Title: methylcrotonoyl-CoA carboxylase (CHLRE_03g181200v5) in Chlamydomonas reinhardtii

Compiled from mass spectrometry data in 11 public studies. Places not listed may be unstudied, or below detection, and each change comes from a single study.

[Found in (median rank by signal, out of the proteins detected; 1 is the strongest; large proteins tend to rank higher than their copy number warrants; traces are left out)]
cultured cells: #1300 of 3000 (9 studies, middle half 820 to 1700)

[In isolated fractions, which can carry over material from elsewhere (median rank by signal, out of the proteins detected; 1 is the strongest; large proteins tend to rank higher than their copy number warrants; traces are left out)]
cultured cells, membranes: #480 of 1800 (1 study)

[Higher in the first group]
very low CO2 (24 h) vs high CO2, in wild type, in Chlamydomonas reinhardtii CC-4349 cells grown photoautotrophically: 16-fold (n=6)
very low CO2 (24 h) vs high CO2, in CP12 deletion mutant, in Chlamydomonas reinhardtii CC-4349 cells grown photoautotrophically: 14-fold (n=6)